## Basic endochitinase (CHIT1B), Vitis vinifera [P51613]

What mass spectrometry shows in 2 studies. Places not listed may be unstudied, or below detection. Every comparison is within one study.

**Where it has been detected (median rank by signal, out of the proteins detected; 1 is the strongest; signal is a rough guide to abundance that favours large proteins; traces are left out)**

leaf (Vitis vinifera with Grapevine red blotch virus); rank 810 of 2400 (1 study)
leaf; rank 810 of 2300 (1 study)
young leaf (Vitis vinifera with Grapevine red blotch virus); rank 1100 of 2400 (1 study)
young leaf; rank 1300 of 2400 (1 study)
leaf petiole (Vitis vinifera with Grapevine red blotch virus); rank 1900 of 4000 (1 study)
leaf petiole; rank 2500 of 3900 (1 study)

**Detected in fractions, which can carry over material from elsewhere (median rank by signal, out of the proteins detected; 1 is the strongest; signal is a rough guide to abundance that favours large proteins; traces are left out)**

leaf, apoplastic fluid; rank 29 of 280 (1 study)